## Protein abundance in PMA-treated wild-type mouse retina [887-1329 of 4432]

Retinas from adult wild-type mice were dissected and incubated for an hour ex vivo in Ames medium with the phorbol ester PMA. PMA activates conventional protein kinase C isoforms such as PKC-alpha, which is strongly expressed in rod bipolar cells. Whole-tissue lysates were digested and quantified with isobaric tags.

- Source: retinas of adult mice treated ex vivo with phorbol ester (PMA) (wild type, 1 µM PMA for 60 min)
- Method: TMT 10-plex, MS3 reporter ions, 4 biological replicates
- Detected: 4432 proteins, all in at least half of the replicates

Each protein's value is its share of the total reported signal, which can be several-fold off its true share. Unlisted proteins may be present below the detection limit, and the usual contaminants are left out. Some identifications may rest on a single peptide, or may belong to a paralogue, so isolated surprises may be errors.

gene,protein id,amount (%)
Mtpn,P62774,0.016
Fkbp2,P45878,0.016
Akr1e2,Q9DCT1,0.016
Brd3,Q8K2F0,0.016
Ptpn11,P35235,0.016
Bola3,Q8CEI1,0.016
Macrod1,Q922B1,0.016
Psmd2,Q8VDM4,0.016
Dag1,Q62165,0.016
Phb1,P67778,0.016
Hbb-b1,P02088,0.016
Gnb5,P62881,0.016
Ddx42,Q810A7,0.016
Pea15,Q62048,0.016
Rida,P52760,0.016
Rps27,Q6ZWU9,0.016
Znf143,O70230,0.016
Sh3bgrl3,Q91VW3,0.016
Ube2m,P61082,0.016
Etfb,Q9DCW4,0.016
Cartpt,P56388,0.016
Septin3,Q9Z1S5,0.016
Pnpo,Q91XF0,0.016
Pcbp3,P57722,0.016
Sart3,Q9JLI8,0.015
Naxd,Q9CZ42,0.015
Eif3g,Q9Z1D1,0.015
Fkbp8,O35465,0.015
Pdxk,Q8K183,0.015
Nfasc,Q810U3,0.015
Gnl2,Q99LH1,0.015
Cadm2,Q8BLQ9,0.015
Hdac1,O09106,0.015
Ube2i,P63280,0.015
Mepce,Q8K3A9,0.015
Rufy3,Q9D394,0.015
Auh,Q9JLZ3,0.015
Pak2,Q8CIN4,0.015
Golga5,Q9QYE6,0.015
Pdcl,Q9DBX2,0.015
Ubxn4,Q8VCH8,0.015
Luc7l3,Q5SUF2,0.015
Casc3,Q8K3W3,0.015
Rhob,P62746,0.015
Eif4g1,Q6NZJ6,0.015
Rp1,P56716,0.015
Ak2,Q9WTP6,0.015
Ndufb3,Q9CQZ6,0.015
Sv2b,Q8BG39,0.015
Tardbp,Q921F2,0.015
Rbm28,Q8CGC6,0.015
Coro1b,Q9WUM3,0.015
Kif5c,P28738,0.015
Arvcf,P98203,0.015
Abca4,O35600,0.015
Btf3,Q64152,0.015
Ubqln2,Q9QZM0,0.015
Nedd8,P29595,0.015
Phf2,Q9WTU0,0.015
Bub3,Q9WVA3,0.015
Lrrc47,Q505F5,0.015
Huwe1,Q7TMY8,0.014
Slc3a2,P10852,0.014
Septin6,Q9R1T4,0.014
Prdx3,P20108,0.014
Cadps,Q80TJ1,0.014
Fip1l1,Q9D824,0.014
Gng4,P50153,0.014
Dclk1,Q9JLM8,0.014
Tra2a,Q6PFR5,0.014
Yars1,Q91WQ3,0.014
Hacd3,Q8K2C9,0.014
Impdh2,P24547,0.014
Pdia6,Q922R8,0.014
Ganab,Q8BHN3,0.014
Ctnnb1,Q02248,0.014
Ubxn6,Q99PL6,0.014
Msi2,Q920Q6,0.014
Ddx46,Q569Z5,0.014
Slc25a22,Q9D6M3,0.014
Sfxn3,Q91V61,0.014
Phc2,Q9QWH1,0.014
Lypla2,Q9WTL7,0.014
Smarca4,Q3TKT4,0.014
Mt1,P02802,0.014
Cdv3,Q4VAA2,0.014
Pitpnm1,O35954,0.014
Ndufb1,P0DN34,0.014
Ncbp2,Q9CQ49,0.014
Stxbp5,Q8K400,0.014
Pa2g4,P50580,0.014
Sec62,Q8BU14,0.014
Wipf2,Q6PEV3,0.014
Lsm7,Q9CQQ8,0.014
Ndufa5,Q9CPP6,0.014
Q9D937,Q9D937,0.014
Tmsb4x,P20065,0.014
Tbcb,Q9D1E6,0.014
Clint1,Q99KN9,0.014
Kctd8,Q50H33,0.014
Ate1,Q9Z2A5,0.014
Nop10,Q9CQS2,0.014
Cenpv,Q9CXS4,0.014
Npepps,Q11011,0.014
Mecr,Q9DCS3,0.014
Ppp1r12a,Q9DBR7,0.014
Mia3,Q8BI84,0.014
Cpsf7,Q8BTV2,0.014
Cox17,P56394,0.013
Set,Q9EQU5,0.013
Znf740,Q6NZQ6,0.013
Ckap4,Q8BMK4,0.013
Polr2a,P08775,0.013
Strn4,P58404,0.013
Mtcl3,Q6NZL0,0.013
Camsap1,A2AHC3,0.013
Bola2,Q8BGS2,0.013
Plekho2,Q8K124,0.013
Rbmxl1,Q91VM5,0.013
Atp6v1d,P57746,0.013
Ndufv1,Q91YT0,0.013
Atad1,Q9D5T0,0.013
Dpf3,P58269,0.013
Selenbp1,P17563,0.013
Prkrip1,Q9CWV6,0.013
Cnga1,P29974,0.013
Abcf1,Q6P542,0.013
Slk,O54988,0.013
Apoa1,Q00623,0.013
Akap8,Q9DBR0,0.013
Nipsnap1,O55125,0.013
Rbmx,Q9WV02,0.013
Sars1,P26638,0.013
Oxct1,Q9D0K2,0.013
Mcee,Q9D1I5,0.013
Atp6v1g1,Q9CR51,0.013
Hook1,Q8BIL5,0.013
Pcmt1,P23506,0.013
Gtpbp1,O08582,0.013
Ago2,Q8CJG0,0.013
Efnb1,P52795,0.013
Nsrp1,Q5NCR9,0.013
Arpc2,Q9CVB6,0.013
Pcp4l1,Q6W8Q3,0.013
Mrpl12,Q9DB15,0.013
Zfp41,Q02526,0.013
Foxk1,P42128,0.013
Phax,Q9JJT9,0.013
Tf,Q921I1,0.013
Sfxn1,Q99JR1,0.013
Mink1,Q9JM52,0.013
Zc3h15,Q3TIV5,0.013
Zc3h13,E9Q784,0.013
Znf32,Q80V23,0.013
Synrg,Q5SV85,0.013
Ahcyl1,Q80SW1,0.013
Dcps,Q9DAR7,0.012
Ranbp2,Q9ERU9,0.012
Ddx3x,Q62167,0.012
Csde1,Q91W50,0.012
Rnmt,Q9D0L8,0.012
Idh3g,P70404,0.012
Adnp,Q9Z103,0.012
Gatad2a,Q8CHY6,0.012
Stx12,Q9ER00,0.012
Cryz,P47199,0.012
Fbll1,Q80WS3,0.012
Exosc10,P56960,0.012
Spr,Q64105,0.012
Clip2,Q9Z0H8,0.012
Gstp1,P19157,0.012
Gng3,P63216,0.012
Necap1,Q9CR95,0.012
Ap3b2,Q9JME5,0.012
Thumpd1,Q99J36,0.012
Nova1,Q9JKN6,0.012
Syne1,Q6ZWR6,0.012
Prpf8,Q99PV0,0.012
Mcrip1,Q3UGS4,0.012
Nherf2,Q9JHL1,0.012
Ccdc117,Q6PB51,0.012
Tceal3,Q8R0A5,0.012
Cand1,Q6ZQ38,0.012
Cdk5,P49615,0.012
Ndufa10,Q99LC3,0.012
Prpf40a,Q9R1C7,0.012
Gtf2i,Q9ESZ8,0.012
Dynlrb1,P62627,0.012
Mta1,Q8K4B0,0.012
Ddah1,Q9CWS0,0.012
Rrp1b,Q91YK2,0.012
Q8K039,Q8K039,0.012
Fam98b,Q80VD1,0.011
Dnajc11,Q5U458,0.011
Ndufaf2,Q59J78,0.011
Cherp,Q8CGZ0,0.011
Hmga2,P52927,0.011
Impa1,O55023,0.011
Vat1,Q62465,0.011
Iqsec3,Q3TES0,0.011
Atp6v0a1,Q9Z1G4,0.011
Denr,Q9CQJ6,0.011
Eif3c,Q8R1B4,0.011
Gnb2,P62880,0.011
Madd,Q80U28,0.011
Ddx19a,Q61655,0.011
Pcm1,Q9R0L6,0.011
Gpalpp1,Q69ZC8,0.011
Dnajc6,Q80TZ3,0.011
Rpl9,P51410,0.011
Slc25a3,Q8VEM8,0.011
Vrk1,Q80X41,0.011
Dlst,Q9D2G2,0.011
Sae1,Q9R1T2,0.011
Aifm1,Q9Z0X1,0.011
Sncg,Q9Z0F7,0.011
Fscn1,Q61553,0.011
Eif1b,Q9CXU9,0.011
Hnrnpul1,Q8VDM6,0.011
Vat1l,Q80TB8,0.011
Nelfa,Q8BG30,0.011
Cp,Q61147,0.011
Tpp2,Q64514,0.011
Rps26,P62855,0.011
Lin7a,Q8JZS0,0.011
Bag6,Q9Z1R2,0.011
Wdr47,Q8CGF6,0.011
Rnf40,Q3U319,0.011
Map7d1,A2AJI0,0.011
Nup98,Q6PFD9,0.011
Echs1,Q8BH95,0.011
Snrpg,P62309,0.011
Pafah1b2,Q61206,0.011
Ndufb7,Q9CR61,0.011
Rpsa,P14206,0.011
Hyou1,Q9JKR6,0.011
Rgs9bp,Q148R9,0.011
Tbcc,Q8VCN9,0.011
Bcat1,P24288,0.011
Selenoh,Q3UQA7,0.011
Adh5,P28474,0.011
Banf1,O54962,0.011
Kif2a,P28740,0.011
Tor1aip1,Q921T2,0.011
Glg1,Q61543,0.011
Lrrc57,Q9D1G5,0.011
Timm8a1,Q9WVA2,0.011
Ppp2r1a,Q76MZ3,0.011
Stub1,Q9WUD1,0.011
Gtf2e2,Q9D902,0.011
Aldh6a1,Q9EQ20,0.011
Metap2,O08663,0.011
Gfer,P56213,0.011
Flnb,Q80X90,0.01
Nup35,Q8R4R6,0.01
Map2k1,P31938,0.01
Nelfe,P19426,0.01
Eif5b,Q05D44,0.01
Aamdc,Q8R0P4,0.01
Acp1,Q9D358,0.01
Pafah1b1,P63005,0.01
FAM120A,Q6A0A9,0.01
Sugt1,Q9CX34,0.01
Skp1,Q9WTX5,0.01
Glod4,Q9CPV4,0.01
Ezr,P26040,0.01
Ppp3ca,P63328,0.01
Ndufa4,Q62425,0.01
RTRAF,Q9CQE8,0.01
Farsa,Q8C0C7,0.01
Mrpl30,Q9D7N6,0.01
Ppp1r10,Q80W00,0.01
Ints12,Q9D168,0.01
Ilf2,Q9CXY6,0.01
Marcksl1,P28667,0.01
Nmt1,O70310,0.01
Alyref,O08583,0.01
Mrpl14,Q9D1I6,0.01
Golga2,Q921M4,0.01
Nucb1,Q02819,0.01
Rorb,Q8R1B8,0.01
Taok3,Q8BYC6,0.01
Fam107b,Q3TGF2,0.01
Diablo,Q9JIQ3,0.01
Srrm1,Q52KI8,0.01
Scrib,Q80U72,0.01
Washc2,Q6PGL7,0.01
Osbp2,Q5QNQ6,0.01
Apoa2,P09813,0.01
Cbx8,Q9QXV1,0.01
Timm13,P62075,0.0099
Pgls,Q9CQ60,0.0099
Mmab,Q9D273,0.0099
Rpl39,P62892,0.0099
Fmn1,Q05860,0.0099
Med19,Q8C1S0,0.0099
Atp6v1c1,Q9Z1G3,0.0098
Slc27a1,Q60714,0.0098
Dnajb6,O54946,0.0098
Rab7a,P51150,0.0098
Slc25a11,Q9CR62,0.0098
Rprd1b,Q9CSU0,0.0098
Pygb,Q8CI94,0.0098
H1-6,Q07133,0.0098
Ppfia2,Q8BSS9,0.0098
Opa1,P58281,0.0097
Ndufa6,Q9CQZ5,0.0097
Rbm27,Q5SFM8,0.0097
Polr2i,P60898,0.0097
Flywch1,Q8CI03,0.0096
Rhot1,Q8BG51,0.0096
Copa,Q8CIE6,0.0096
Ppfia3,P60469,0.0096
Stau1,Q9Z108,0.0096
Ppih,Q9D868,0.0095
Terf2,O35144,0.0095
Nhp2,Q9CRB2,0.0095
Mef2d,Q63943,0.0095
Iars2,Q8BIJ6,0.0095
Cd47,Q61735,0.0095
Ccdc9,Q8VC31,0.0094
Chlsn,Q9CXL3,0.0094
Bola1,Q9D8S9,0.0094
Zfx,P17012,0.0094
Nckap1,P28660,0.0094
Rabif,Q91X96,0.0094
Lsm12,Q9D0R8,0.0094
Gabarapl1,Q8R3R8,0.0094
Ndufs7,Q9DC70,0.0094
Afg3l2,Q8JZQ2,0.0093
Ppp1r7,Q3UM45,0.0093
Pyurf,Q9D1C3,0.0093
Aldh9a1,Q9JLJ2,0.0093
Gnas,P63094,0.0093
Tubb4b,P68372,0.0093
Ttc8,Q8VD72,0.0092
Cask,O70589,0.0092
Faim,Q9WUD8,0.0092
Psmb6,Q60692,0.0092
Ank1,Q02357,0.0092
Cpt2,P52825,0.0092
Frg1,P97376,0.0091
Irf2,P23906,0.0091
Kgd4,Q9CQX8,0.0091
Hist1h2bp,Q8CGP2,0.0091
Ube2v2,Q9D2M8,0.0091
Sh3bgrl,Q9JJU8,0.0091
Ap2a2,P17427,0.0091
Dnttip2,Q8R2M2,0.0091
Calu,O35887,0.0091
Znf385b,Q8BXJ8,0.009
Mtrex,Q9CZU3,0.009
Actc1,P68033,0.009
Ndrg3,Q9QYF9,0.009
Cd44,P15379,0.009
Nectin1,Q9JKF6,0.009
Sirt5,Q8K2C6,0.009
Sgtb,Q8VD33,0.009
Hdac2,P70288,0.009
Tmem237,Q3V0J1,0.009
Ampd2,Q9DBT5,0.009
Pgd,Q9DCD0,0.009
Dlg1,Q811D0,0.009
Psma2,P49722,0.009
Rexo4,Q6PAQ4,0.009
G3bp1,P97855,0.009
Acad9,Q8JZN5,0.0089
Hadha,Q8BMS1,0.0089
Acaa2,Q8BWT1,0.0089
Hsd17b12,O70503,0.0089
Mbd1,Q9Z2E2,0.0089
Znf800,Q0VEE6,0.0089
Tubb2a,Q7TMM9,0.0089
Bbs7,Q8K2G4,0.0089
Hmg20a,Q9DC33,0.0089
Kif3b,Q61771,0.0088
Rab11a,P62492,0.0088
Magoh,P61327,0.0088
Rrs1,Q9CYH6,0.0088
Marf1,Q8BJ34,0.0087
Hprt1,P00493,0.0087
Znf326,O88291,0.0087
Copb2,O55029,0.0087
H2ac15,Q8CGP7,0.0087
Cadm1,Q8R5M8,0.0087
Fis1,Q9CQ92,0.0087
Cavin1,O54724,0.0087
Sntb1,Q99L88,0.0087
Ttc1,Q91Z38,0.0087
Smchd1,Q6P5D8,0.0086
Csrp2,P97314,0.0086
Lgals1,P16045,0.0086
Mapk3,Q63844,0.0086
Rbp3,P49194,0.0086
Gart,Q64737,0.0086
Nudt9,Q8BVU5,0.0086
Evl,P70429,0.0085
Camsap2,Q8C1B1,0.0085
Vma22,Q8VE99,0.0085
Fam169a,Q5XG69,0.0085
Lyrm4,Q8K215,0.0085
Mpp4,Q6P7F1,0.0085
Ndufc2,Q9CQ54,0.0085
Dpp3,Q99KK7,0.0084
Chchd2,Q9D1L0,0.0084
Nqo1,Q64669,0.0084
Kras,P32883,0.0084
Supt5h,O55201,0.0084
Cdk13,Q69ZA1,0.0084
Znf18,Q810A1,0.0084
Rai1,Q61818,0.0084
Camlg,P49070,0.0083
Chgb,P16014,0.0083
Pcbd1,P61458,0.0083
Gars1,Q9CZD3,0.0083
Psmc4,P54775,0.0083
Anxa1,P10107,0.0083
Kdm3b,Q6ZPY7,0.0083
Snrpc,Q62241,0.0083
Tssc4,Q9JHE7,0.0083
Gpx4,O70325,0.0083
Zc3h14,Q8BJ05,0.0083
Atp5f1d,Q9D3D9,0.0082
Edc4,Q3UJB9,0.0082
Tigar,Q8BZA9,0.0082
Igbp1,Q61249,0.0082
Pafah1b3,Q61205,0.0082
Snx12,O70493,0.0082
Psmc2,P46471,0.0082
Gtpbp4,Q99ME9,0.0082
Pam16,Q9CQV1,0.0082
Calb1,P12658,0.0082
Anxa5,P48036,0.0081
Prmt5,Q8CIG8,0.0081
Mrps12,O35680,0.008
Gclc,P97494,0.008
As3mt,Q91WU5,0.008
Ndufb5,Q9CQH3,0.008
Ppa2,Q91VM9,0.008
Eif1,P48024,0.008
Stoml2,Q99JB2,0.008
Mt3,P28184,0.008
Klc1,O88447,0.008